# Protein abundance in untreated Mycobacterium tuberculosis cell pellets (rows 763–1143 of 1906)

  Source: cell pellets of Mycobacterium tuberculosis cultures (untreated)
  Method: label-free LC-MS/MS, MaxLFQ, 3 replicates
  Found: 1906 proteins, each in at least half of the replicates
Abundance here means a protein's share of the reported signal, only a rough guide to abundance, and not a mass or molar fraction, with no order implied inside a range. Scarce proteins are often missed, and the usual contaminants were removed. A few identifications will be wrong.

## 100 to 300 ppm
  accD4, Biotin-dependent long chain acyl-coenzyme A carboxylase beta4 subunit
  acsA, Acetyl-coenzyme A synthetase
  aftB, Terminal beta-(1->2)-arabinofuranosyltransferase
  aftC, Alpha-(1->3)-arabinofuranosyltransferase
  ald, Alanine dehydrogenase
  amiA2, Putative amidase AmiA2
  apt, Adenine phosphoribosyltransferase
  arcA, Arginine deiminase
  argS, Arginine--tRNA ligase
  aroB, 3-dehydroquinate synthase
  aspS, Aspartate--tRNA(Asp/Asn) ligase
  atpB, ATP synthase subunit a
  blaC, Beta-lactamase
  car, Carboxylic acid reductase
  cbs, Probable cystathionine beta-synthase Rv1077
  ceoB, TRK system potassium uptake protein CeoB
  chsB1, Hydroxyacyl-CoA dehydrogenase ChsB1
  citA, Putative citrate synthase 2
  coaA, Pantothenate kinase
  coaX, Type III pantothenate kinase
  cobN, Cobalamin biosynthesis protein CobN
  cobT, Nicotinate-nucleotide--dimethylbenzimidazole phosphoribosyltransferase
  corA, Possible magnesium and cobalt transport transmembrane protein CorA
  cwlM, N-acetylmuramoyl-L-alanine amidase CwlM
  cyp140, Putative cytochrome P450 140
  cysD, Sulfate adenylyltransferase subunit 2
  cysH, Adenosine 5'-phosphosulfate reductase
  dacB2, D-alanyl-D-alanine carboxypeptidase DacB2
  dapB, 4-hydroxy-tetrahydrodipicolinate reductase
  ddl, D-alanine--D-alanine ligase
  deaD, ATP-dependent RNA helicase DeaD
  dhmA2, Haloalkane dehalogenase 2
  dnaE1, DNA polymerase III subunit alpha
  dnaG, DNA primase
  dnaN, Beta sliding clamp
  dprE1, Decaprenylphosphoryl-beta-D-ribose oxidase
  drrA, Doxorubicin resistance ATP-binding protein DrrA
  dus, Probable tRNA-dihydrouridine synthase
  dut, Deoxyuridine 5'-triphosphate nucleotidohydrolase
  eccA5, ESX-5 secretion system protein EccA5
  echA11, Probable enoyl-CoA hydratase EchA11 (enoyl hydrase) (unsaturated acyl-CoA hydratase) (crotonase)
  echA14, Probable enoyl-CoA hydratase EchA14
  echA16, Probable enoyl-CoA hydratase EchA16 (enoyl hydrase) (unsaturated acyl-CoA hydratase) (crotonase)
  echA8, Probable enoyl-CoA hydratase EchA8
  echA9, Possible enoyl-CoA hydratase EchA9 (enoyl hydrase) (unsaturated acyl-CoA hydratase) (crotonase)
  embA, Probable arabinosyltransferase A
  embB, Probable arabinosyltransferase B
  embC, Probable arabinosyltransferase C
  enc, Type 1 encapsulin shell protein
  ephC, Probable epoxide hydrolase EphC (epoxide hydratase)
  ephF, Possible epoxide hydrolase EphF (epoxide hydratase) (arene-oxide hydratase)
  espC, ESX-1 secretion-associated protein EspC
  espE, ESX-1 secretion-associated protein EspE
  espG3, ESX-3 secretion-associated protein EspG3
  esxC, ESAT-6-like protein EsxC
  esxD, ESAT-6-like protein EsxD
  esxG, ESAT-6-like protein EsxG
  esxL, ESAT-6-like protein EsxL
  fadB5, Possible oxidoreductase FadB5
  fadD13, Long-chain-fatty-acid--CoA ligase FadD13
  fadD23, Long-chain-fatty-acid--AMP ligase FadD23
  fadD25, Putative fatty-acid--CoA ligase fadD25
  fadD7, Probable fatty-acid-CoA ligase FadD7 (fatty-acid-CoA synthetase) (fatty-acid-CoA synthase)
  fadE19, Possible acyl-CoA dehydrogenase FadE19 (MMGC)
  fadE2, Probable acyl-CoA dehydrogenase FadE2
  fadE36, Possible acyl-CoA dehydrogenase FadE36
  fadE4, Probable acyl-CoA dehydrogenase FadE4
  fadE5, Broad-specificity linear acyl-CoA dehydrogenase FadE5
  fadE7, Acyl-CoA dehydrogenase FadE7
  fadH, Probable NADPH dependent 2,4-dienoyl-CoA reductase FadH (2,4-dienoyl coenzyme A reductase) (4-enoyl-CoA reductase)
  fasR, HTH-type transcriptional activator FasR
  fbiB, Bifunctional F420 biosynthesis protein FbiB
  fbiC, FO synthase
  folC, Dihydrofolate synthase/folylpolyglutamate synthase
  ftsQ, Cell division protein FtsQ
  ftsX, Cell division protein FtsX
  gatA, Glutamyl-tRNA(Gln) amidotransferase subunit A
  gatB, Aspartyl/glutamyl-tRNA(Asn/Gln) amidotransferase subunit B
  gatC, Glutamyl-tRNA(Gln) amidotransferase subunit C
  ggtB, Probable gamma-glutamyltranspeptidase precursor GgtB (gamma-glutamyltransferase) (glutamyl transpeptidase)
  glfT1, Galactofuranosyltransferase GlfT1
  glfT2, Galactofuranosyltransferase GlfT2
  glnA2, Glutamine synthetase
  glnE, Bifunctional glutamine synthetase adenylyltransferase/adenylyl-removing enzyme
  gltB, Glutamate synthase [NADPH] large chain
  glyQS, Glycine--tRNA ligase
  gmdA, GDP-D-mannose dehydratase GmdA (GDP-mannose 4,6 dehydratase) (GMD)
  guaB3, Uncharacterized oxidoreductase Rv3410c
  hemE, Uroporphyrinogen decarboxylase
  hsaA, Flavin-dependent monooxygenase, oxygenase subunit HsaA
  htm, 2-heptyl-1-hydroxyquinolin-4(1H)-one methyltransferase
  htpX, Protease HtpX homolog
  icl, Isocitrate lyase
  ileS, Isoleucine--tRNA ligase
  ispE, 4-diphosphocytidyl-2-C-methyl-D-erythritol kinase
  ispH2, 4-hydroxy-3-methylbut-2-enyl diphosphate reductase 2
  lepA, Elongation factor 4
  lepB, Signal peptidase I
  leuB, 3-isopropylmalate dehydrogenase
  lipD, Probable lipase LipD
  lipG, Probable lipase/esterase LipG
  lpdA, NAD(P)H dehydrogenase (quinone)
  lpqB, Lipoprotein LpqB
  lpqI, Beta-hexosaminidase LpqI
  lprC, Possible lipoprotein LprC
  lprH, Putative lipoprotein LprH
  lprO, Possible lipoprotein LprO
  lysX, Lysylphosphatidylglycerol biosynthesis bifunctional protein LysX
  manA, Probable mannose-6-phosphate isomerase ManA (phosphomannose isomerase) (phosphomannoisomerase) (PMI) (phosphohexoisomerase) (phosphohexomutase)
  manB, Mannose-1-phosphate guanylyltransferase
  map, Methionine aminopeptidase 2
  map-1, Methionine aminopeptidase 1
  mazE4, Probable antitoxin MazE4
  mazG, Nucleoside triphosphate pyrophosphohydrolase
  mbtC, Polyketide synthetase MbtC (polyketide synthase)
  mce4B, Mce-family protein Mce4B
  mctB, Copper transporter MctB
  menB, 1,4-dihydroxy-2-naphthoyl-CoA synthase
  menD, 2-succinyl-5-enolpyruvyl-6-hydroxy-3-cyclohexene-1-carboxylate synthase
  menG, Demethylmenaquinone methyltransferase
  metB, Cystathionine gamma-synthase
  metG, Methionine--tRNA ligase
  metH, Methionine synthase
  mftD, Pre-mycofactocin synthase
  mmaA1, Mycolic acid methyltransferase MmaA1
  mmpL11, Heme uptake protein MmpL11
  mmpR5, HTH-type transcriptional regulator MmpR5
  mnmA, tRNA-specific 2-thiouridylase MnmA
  moaE1, Molybdopterin synthase catalytic subunit 1
  mobA, Probable molybdenum cofactor guanylyltransferase
  moeA1, Molybdopterin molybdenumtransferase 1
  moeW, Possible molybdopterin biosynthesis protein MoeW
  moxR3, Probable methanol dehydrogenase transcriptional regulatory protein MoxR3
  mpt51, MPT51/MPB51 antigen
  mqo, Probable malate:quinone oxidoreductase
  mscR, S-nitrosomycothiol reductase MscR
  murC, UDP-N-acetylmuramate--L-alanine ligase
  murD, UDP-N-acetylmuramoylalanine--D-glutamate ligase
  murG, UDP-N-acetylglucosamine--N-acetylmuramyl-(pentapeptide) pyrophosphoryl-undecaprenol N-acetylglucosamine transferase
  mutT1, 8-oxo-(d)GTP phosphatase
  narG, Nitrate reductase alpha subunit
  narL, Probable transcriptional regulatory protein NarL
  ndkA, Nucleoside diphosphate kinase
  nrdB, R2-like ligand binding oxidase
  nth, Endonuclease III
  nusA, Transcription termination/antitermination protein NusA
  oxyS, Oxidative stress response regulatory protein OxyS
  pafB, Protein PafB
  pafC, Protein PafC
  papA5, Phthiocerol/phthiodiolone dimycocerosyl transferase
  parA, Probable chromosome partitioning protein ParA
  patA, Phosphatidylinositol mannoside acyltransferase
  pbpA, Peptidoglycan D,D-transpeptidase PbpA
  pckG, Phosphoenolpyruvate carboxykinase [GTP]
  pdtaS, Sensor histidine kinase PdtaS
  pdxT, Pyridoxal 5'-phosphate synthase subunit PdxT
  pepQ, Probable cytoplasmic peptidase PepQ
  pheA, Prephenate dehydratase
  phoU1, Phosphate-specific transport system accessory protein PhoU homolog 1
  pknA, Serine/threonine-protein kinase PknA
  pknB, Serine/threonine-protein kinase PknB
  pknF, Serine/threonine-protein kinase PknF
  pknH, Serine/threonine-protein kinase PknH
  plsB, Glycerol-3-phosphate acyltransferase
  pncB1, Nicotinate phosphoribosyltransferase pncB1
  PPE18, PPE family protein PPE18
  ppsA, Phenolphthiocerol/phthiocerol polyketide synthase subunit A
  ppsB, Phenolphthiocerol/phthiocerol polyketide synthase subunit B
  ppsD, Phenolphthiocerol/phthiocerol polyketide synthase subunit D
  ppx1, Exopolyphosphatase 1
  prcB, Proteasome subunit beta
  prfB, Peptide chain release factor 2
  proA, Gamma-glutamyl phosphate reductase
  proC, Pyrroline-5-carboxylate reductase
  pstB1, Phosphate import ATP-binding protein PstB 1
  ptpB, Triple specificity protein phosphatase PtpB
  purA, Adenylosuccinate synthetase
  purC, Phosphoribosylaminoimidazole-succinocarboxamide synthase
  purH, Bifunctional purine biosynthesis protein PurH
  purL, Phosphoribosylformylglycinamidine synthase subunit PurL
  purQ, Phosphoribosylformylglycinamidine synthase subunit PurQ
  purT
  pyrB, Aspartate carbamoyltransferase catalytic subunit
  pyrR, Bifunctional protein PyrR
  qor, Probable quinone reductase Qor (NADPH:quinone reductase) (zeta-crystallin homolog protein)
  recA, Protein RecA
  rfbE, Probable O-antigen/lipopolysaccharide transport ATP-binding protein ABC transporter RfbE
  ribH, 6,7-dimethyl-8-ribityllumazine synthase
  rmlB, dTDP-glucose 4,6-dehydratase
  rnc, Ribonuclease 3
  rsmI, Ribosomal RNA small subunit methyltransferase I
  Rv0038, UPF0301 protein Rv0038
  Rv0045c, Esterase Rv0045c
  Rv0077c, Probable oxidoreductase
  Rv0078A, Hypothetical protein
  Rv0080, Uncharacterized protein Rv0080
  Rv0175, Probable conserved Mce associated membrane protein
  Rv0187, Catechol O-methyltransferase
  Rv0199, Probable conserved membrane protein
  Rv0200, Possible conserved transmembrane protein
  Rv0207c, Conserved hypothetical protein
  Rv0314c, Possible conserved membrane protein
  Rv0333, Unknown protein
  Rv0347, Probable conserved membrane protein
  Rv0356c, Conserved protein
  Rv0360c, Conserved protein
  Rv0365c, Conserved protein
  Rv0406c, Beta lactamase like protein
  Rv0435c, Putative conserved ATPase
  Rv0452, Possible transcriptional regulatory protein
  Rv0458, Probable aldehyde dehydrogenase
  Rv0466, Conserved protein
  Rv0484c, Uncharacterized oxidoreductase Rv0484c
  Rv0497, Uncharacterized protein Rv0497
  Rv0500A, Putative DNA-binding protein Rv0500A
  Rv0501, Uncharacterized protein Rv0501
  Rv0513, Possible conserved transmembrane protein
  Rv0523c, Conserved protein
  Rv0571c, Putative phosphoribosyl transferase Rv0571c
  Rv0576, Probable transcriptional regulatory protein (possibly ArsR-family)
  Rv0654, Carotenoid cleavage oxygenase
  Rv0669c, Neutral ceramidase
  Rv0731c, Putative S-adenosyl-L-methionine-dependent methyltransferase Rv0731c
  Rv0738, Uncharacterized protein Rv0738
  Rv0785, KsdD-like steroid dehydrogenase Rv0785
  Rv0811c, Conserved protein
  Rv0854, Conserved protein
  Rv0875c, Uncharacterized protein Rv0875c
  Rv0910, Toxin Rv0910
  Rv0925c, Conserved protein
  Rv0926c, Conserved hypothetical protein
  Rv0987, Uncharacterized ABC transporter permease protein Rv0987
  Rv0992c, Conserved hypothetical protein
  Rv1072, Probable conserved transmembrane protein
  Rv1097c, Probable membrane glycine and proline rich protein
  Rv1111c, Conserved hypothetical protein
  Rv1112, Probable GTP binding protein
  Rv1178, Probable aminotransferase Rv1178
  Rv1179c, Unknown protein
  Rv1192, Unknown protein
  Rv1216c, Probable conserved integral membrane protein
  Rv1231c, Probable membrane protein
  Rv1234, Probable transmembrane protein
  Rv1260, Uncharacterized protein Rv1260
  Rv1276c, Uncharacterized protein Rv1276c
  Rv1289, Uncharacterized protein Rv1289
  Rv1290c, Uncharacterized protein Rv1290c
  Rv1362c, Uncharacterized protein Rv1362c
  Rv1367c, Protein Rv1367c
  Rv1421, Nucleotide-binding protein Rv1421
  Rv1422, Putative gluconeogenesis factor
  Rv1429, Conserved protein
  Rv1443c, Unknown protein
  Rv1458c, Probable unidentified antibiotic-transport ATP-binding protein ABC transporter
  Rv1463, Probable conserved ATP-binding protein ABC transporter
  Rv1481, UPF0353 protein Rv1481
  Rv1498c, Uncharacterised methyltransferase Rv1498c
  Rv1516c, Probable sugar transferase
  Rv1523, Probable methyltransferase
  Rv1637c, Conserved protein
  Rv1693, Conserved hypothetical protein
  Rv1780, Conserved protein
  Rv1823, UPF0749 protein Rv1823
  Rv1825, UPF0749 protein Rv1825
  Rv1855c, Possible oxidoreductase
  Rv1865c, Probable short-chain type dehydrogenase
  Rv1869c, Probable reductase
  Rv1874, Unknown protein
  Rv1894c, Conserved hypothetical protein
  Rv1896c, Putative S-adenosyl-L-methionine-dependent methyltransferase Rv1896c
  Rv1899c, Uncharacterized protein Rv1899c
  Rv1904, Conserved hypothetical protein
  Rv1920, Probable membrane protein
  Rv2000, Uncharacterized protein Rv2000
  Rv2117, Conserved hypothetical protein
  Rv2148c, Pyridoxal phosphate homeostasis protein
  Rv2172c, Conserved protein
  Rv2182c, 1-acylglycerol-3-phosphate O-acyltransferase
  Rv2206, Uncharacterized protein Rv2206
  Rv2229c, Uncharacterized protein Rv2229c
  Rv2297, Uncharacterized protein Rv2297
  Rv2342, Conserved hypothetical protein
  Rv2405, Conserved protein
  Rv2409c, Conserved protein
  Rv2410c, Conserved protein
  Rv2466c, Thioredoxin-like reductase Rv2466c
  Rv2475c, Conserved protein
  Rv2529, Hypothetical protein
  Rv2557, Uncharacterized protein Rv2557
  Rv2558, Uncharacterized protein Rv2558
  Rv2565, Uncharacterized NTE family protein Rv2565
  Rv2566, Long conserved protein
  Rv2567, Uncharacterized protein Rv2567
  Rv2574, Uncharacterized protein Rv2574
  Rv2581c, Uncharacterized protein Rv2581c
  Rv2628, Putative uncharacterized protein Rv2628
  Rv2658c, Uncharacterized protein Rv2658c
  Rv2672, Possible secreted protease
  Rv2683, Conserved protein
  Rv2696c, Conserved alanine and glycine and valine rich protein
  Rv2714, Conserved alanine and leucine rich protein
  Rv2731, Conserved alanine and arginine rich protein
  Rv2749, Conserved protein
  Rv2751, Conserved protein
  Rv2843, Probable conserved transmembrane alanine rich protein
  Rv2895c, Uncharacterized protein Rv2895c
  Rv2901c, Uncharacterized protein Rv2901c
  Rv2949c, Chorismate pyruvate-lyase
  Rv2955c, Conserved protein
  Rv2956, Conserved protein
  Rv2959c, Rhamnosyl O-methyltransferase
  Rv2993c, Protein Rv2993c
  Rv3015c, Conserved hypothetical protein
  Rv3041c, Probable conserved ATP-binding protein ABC transporter
  Rv3046c, Conserved protein
  Rv3058c, Possible transcriptional regulatory protein (probably TetR-family)
  Rv3071, Conserved hypothetical protein
  Rv3087, Putative diacyglycerol O-acyltransferase Rv3087
  Rv3104c, Possible conserved transmembrane protein
  Rv3120, Conserved hypothetical protein
  Rv3168, Putative aminoglycoside phosphotransferase
  Rv3194c, Possible conserved secreted protein
  Rv3197, Probable conserved ATP-binding protein ABC transporter
  Rv3198A, Putative glutaredoxin Rv3198A
  Rv3230c, NADPH oxidoreductase
  Rv3237c, Conserved protein
  Rv3256c, Conserved protein
  Rv3284, Uncharacterized SufE-like protein Rv3284
  Rv3295, Probable transcriptional regulatory protein (probably TetR-family)
  Rv3329, Probable aminotransferase Rv3329
  Rv3368c, Possible oxidoreductase
  Rv3479, Uncharacterized membrane protein Rv3479
  Rv3485c, Probable short-chain type dehydrogenase/reductase
  Rv3493c, Conserved hypothetical Mce associated alanine and valine rich protein
  Rv3519, Unknown protein
  Rv3520c, Putative coenzyme F420-dependent oxidoreductase Rv3520c
  Rv3575c, HTH-type transcriptional regulator Rv3575c
  Rv3603c, Conserved hypothetical alanine and leucine rich protein
  Rv3604c, Probable conserved transmembrane protein rich in alanine and arginine and proline
  Rv3627c, Carboxypeptidase Rv3627c
  Rv3631, Possible transferase (possibly glycosyltransferase)
  Rv3651, Conserved hypothetical protein
  Rv3661, Probable phosphatase Rv3661
  Rv3662c, Conserved hypothetical protein
  Rv3672c, Conserved hypothetical protein
  Rv3691, Uncharacterized membrane protein Rv3691
  Rv3695, Possible conserved membrane protein
  Rv3712, Possible ligase
  Rv3722c, Aspartate aminotransferase
  Rv3767c, Putative S-adenosyl-L-methionine-dependent methyltransferase Rv3767c
  Rv3778c, Uncharacterized protein Rv3778c
  Rv3817, Possible phosphotransferase
  Rv3856c, Conserved hypothetical protein
  Rv3909, Conserved protein
  sapM, Phosphatidylinositol-3-phosphatase
  sdhA, Probable succinate dehydrogenase (flavoprotein subunit) SdhA (succinic dehydrogenase) (fumarate reductase) (fumarate dehydrogenase) (fumaric hydrogenase)
  secY, Protein translocase subunit SecY
  serC, Phosphoserine aminotransferase
  sigH, ECF RNA polymerase sigma factor SigH
  sigK, ECF RNA polymerase sigma factor SigK
  sirR, Probable transcriptional repressor SirR
  stf0, Trehalose 2-sulfotransferase
  sugC, Trehalose import ATP-binding protein SugC
  tcrY, Probable sensor histidine kinase TcrY
  thrB, Homoserine kinase
  tpiA, Triosephosphate isomerase
  trmI, tRNA (adenine(58)-N(1))-methyltransferase TrmI
  trxB, Thioredoxin reductase
  typA, Possible GTP-binding translation elongation factor TypA (tyrosine phosphorylated protein A) (GTP-binding protein)
  tyrA, Prephenate dehydrogenase
  uppS, Decaprenyl diphosphate synthase
  ureG, Urease accessory protein UreG
  uvrD1, ATP-dependent DNA helicase UvrD1
  valS, Valine--tRNA ligase
  vapB27, Antitoxin VapB27
  vapB32, Antitoxin VapB32
  vapC46, Ribonuclease VapC46
  virR, Vesiculogenesis and immune response regulator
  zmp1, Probable zinc metalloprotease Zmp1
  zur, Zinc uptake regulation protein
  zwf2, Glucose-6-phosphate 1-dehydrogenase 2